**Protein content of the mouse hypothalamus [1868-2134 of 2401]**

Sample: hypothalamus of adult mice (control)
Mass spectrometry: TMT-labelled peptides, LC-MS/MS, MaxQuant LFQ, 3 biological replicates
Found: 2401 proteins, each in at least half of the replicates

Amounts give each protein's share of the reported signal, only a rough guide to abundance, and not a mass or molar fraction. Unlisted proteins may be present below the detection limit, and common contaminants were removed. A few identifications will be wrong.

| Gene name | Amount (ppm) |
| --- | --- |
| Ociad2 | 50 |
| Ctnna1 | 50 |
| Guk1 | 50 |
| Fnbp1 | 50 |
| H2ac20/Hist2h2aa1 | 50 |
| Ddah2 | 50 |
| Upf1 | 50 |
| Hsd17b11 | 50 |
| Hexb | 50 |
| Mccc2 | 49 |
| Rnf214 | 49 |
| Snrnp70 | 49 |
| Rangap1 | 49 |
| Pdk2 | 49 |
| Stxbp5l | 49 |
| Abhd16a | 49 |
| Setd7 | 49 |
| Elp1 | 49 |
| Lin7b | 49 |
| Hnmt | 49 |
| Wdr13 | 49 |
| Dag1 | 49 |
| Flad1 | 49 |
| Rcn1 | 49 |
| Srsf5 | 49 |
| Arcn1 | 49 |
| Pdp1 | 49 |
| Rab9b | 49 |
| Rabl6 | 48 |
| Lrrc47 | 48 |
| Rbm3 | 48 |
| Kng1 | 48 |
| Slc7a10 | 48 |
| Efr3b | 48 |
| Ptp4a1 | 48 |
| Asah1 | 48 |
| Suclg2 | 48 |
| Ppm1h | 48 |
| Itm2b | 48 |
| Mtnd5 | 48 |
| Agap2 | 48 |
| Pak2 | 48 |
| Me3 | 48 |
| Acot11 | 48 |
| Rab22a | 48 |
| Cul2 | 48 |
| Trim3 | 48 |
| Cnr1 | 48 |
| Grm3 | 48 |
| Eif4g3 | 47 |
| Serpina1c/Serpina1a | 47 |
| Dgkq | 47 |
| Clptm1 | 47 |
| Eif3c | 47 |
| Gabrb1 | 47 |
| Mpp1 | 47 |
| Tmem163 | 47 |
| Csnk1d | 47 |
| Akr1e2 | 47 |
| Dcun1d1 | 47 |
| Tnpo2 | 47 |
| Cpne1 | 47 |
| Sbf1 | 47 |
| Puf60 | 47 |
| Clint1 | 47 |
| Hmgcl | 47 |
| Lamtor1 | 47 |
| Reep1 | 47 |
| Fubp1 | 47 |
| Kpna1/Kpna6 | 47 |
| Vps28 | 46 |
| Tmem35a | 46 |
| Ap3s1 | 46 |
| Ppp1r1a | 46 |
| Metap2 | 46 |
| Dcps | 46 |
| Prodh | 46 |
| Plppr3 | 46 |
| Armc1 | 46 |
| Ptprd | 46 |
| Isca2 | 46 |
| Celf2 | 46 |
| Prrt3 | 46 |
| Nop56 | 46 |
| Olfm1 | 46 |
| Map7d1 | 46 |
| Sec14l2 | 46 |
| Astn1 | 46 |
| Ppp2r5c | 45 |
| Pdap1 | 45 |
| Enah | 45 |
| Tmed9 | 45 |
| Arhgap44 | 45 |
| Zwint | 45 |
| Hapln4 | 45 |
| Dtna | 45 |
| Gabrb3 | 45 |
| Tomm34 | 45 |
| Syt5 | 45 |
| Ilf3 | 45 |
| Th | 45 |
| Camk4 | 45 |
| Lingo1 | 45 |
| Ctnnd1 | 45 |
| Rps6ka2 | 45 |
| Pcbp3 | 45 |
| Msn | 45 |
| Prkcd | 45 |
| Qki | 44 |
| Adam11 | 44 |
| Rbbp4/Rbbp7 | 44 |
| Atat1 | 44 |
| Ubl4a | 44 |
| Vps4a | 44 |
| Lnpk | 44 |
| Pgrmc2 | 44 |
| Nudt21 | 44 |
| Entpd2 | 44 |
| Adcy5 | 44 |
| Nfs1 | 44 |
| Prkra | 44 |
| Maged1 | 44 |
| Abce1 | 44 |
| Fga | 43 |
| Fech | 43 |
| Fbxl16 | 43 |
| Calu | 43 |
| Anp32b | 43 |
| Oscp1 | 43 |
| Elp3 | 43 |
| Snrpd1 | 43 |
| Hip1r | 43 |
| Stx6 | 43 |
| Abcb7 | 43 |
| Hmgcs1 | 43 |
| Ptgr2 | 43 |
| Sgtb | 43 |
| Tra2b | 43 |
| Scn2b | 43 |
| Xpo7 | 42 |
| Slc4a1 | 42 |
| Lyrm4 | 42 |
| Prkar1b | 42 |
| Ergic1 | 42 |
| Dhrs4 | 42 |
| Folh1 | 42 |
| Nptxr | 42 |
| Nectin1 | 42 |
| Cul5 | 42 |
| Pgm3 | 42 |
| Rap1gap2 | 42 |
| Dnajb6 | 42 |
| Ppp6c | 42 |
| Eea1 | 42 |
| Cbarp | 42 |
| Trap1 | 42 |
| Jagn1 | 41 |
| Lgi3 | 41 |
| Oga | 41 |
| Pitpnc1 | 41 |
| Lman2 | 41 |
| Vwa5a | 41 |
| Cul4b | 41 |
| Stmn3 | 41 |
| Grcc10 | 41 |
| Copa | 41 |
| Lsm4 | 41 |
| Ehd4 | 41 |
| Fundc2 | 41 |
| Cep170b | 41 |
| Tsr2 | 40 |
| Rftn2 | 40 |
| Fam177a1 | 40 |
| Pgam5 | 40 |
| Znf207 | 40 |
| Flna | 40 |
| Apba1 | 40 |
| Rab12 | 40 |
| Cacnb4 | 40 |
| Eif4g2 | 40 |
| Bola1 | 40 |
| Armc10 | 40 |
| Ezr | 40 |
| Tubg2/Tubg1 | 40 |
| Rbm14 | 40 |
| Hsdl2 | 40 |
| Cars1 | 40 |
| Avl9 | 40 |
| Rbm8a | 40 |
| Plcl1 | 40 |
| Wfs1 | 40 |
| Trp53i11 | 40 |
| Nrip2 | 40 |
| Serpinb6 | 40 |
| Cpne2 | 40 |
| Magi1 | 39 |
| Rapgef4 | 39 |
| Bag5 | 39 |
| Anp32e | 39 |
| Tars1 | 39 |
| Phactr1 | 39 |
| Cda | 39 |
| Gstt3 | 39 |
| Mapk8ip3 | 39 |
| Kcnd2 | 39 |
| Gorasp2 | 39 |
| Exoc2 | 38 |
| Ate1 | 38 |
| Uchl5 | 38 |
| Cope | 38 |
| Snx6 | 38 |
| Capn5 | 38 |
| Rrbp1 | 38 |
| Mark2 | 38 |
| Synrg | 38 |
| Rraga/Rragb | 38 |
| Tagln2 | 38 |
| Clasp1 | 38 |
| Camk1d | 38 |
| Sf1 | 37 |
| Aimp2 | 37 |
| Irgq | 37 |
| Igsf21 | 37 |
| Myg1 | 37 |
| Agrp | 37 |
| Crtc1 | 37 |
| Paip1 | 37 |
| Larp1 | 37 |
| Inpp5a | 37 |
| Lamtor5 | 37 |
| Slc25a51 | 37 |
| Abcd3 | 37 |
| Vac14 | 37 |
| Dip2b | 36 |
| Slc39a10 | 36 |
| Nedd4 | 36 |
| Arhgap26 | 36 |
| Coro2a | 36 |
| Vmp1 | 36 |
| Rabif | 36 |
| Ruvbl2 | 36 |
| Igsf1 | 36 |
| Nmral1 | 36 |
| Psph | 36 |
| Rabggtb | 36 |
| Dmac2l | 36 |
| Snrpa | 36 |
| Iqsec3 | 36 |
| Apbb1 | 36 |
| Ccdc177 | 36 |
| Nisch | 36 |
| Rnmt | 36 |
| Arl1 | 36 |
| Scfd1 | 36 |
| Tnpo1 | 36 |
| Stub1 | 36 |
| Cyp46a1 | 35 |
| Tfrc | 35 |
| Rbp1 | 35 |
| Ptpra | 35 |
| Osbpl8 | 35 |
| Aldh18a1 | 35 |
| Ado | 35 |
| Epn2 | 35 |
| Emc8 | 35 |
| Cartpt | 35 |
| Trappc4 | 35 |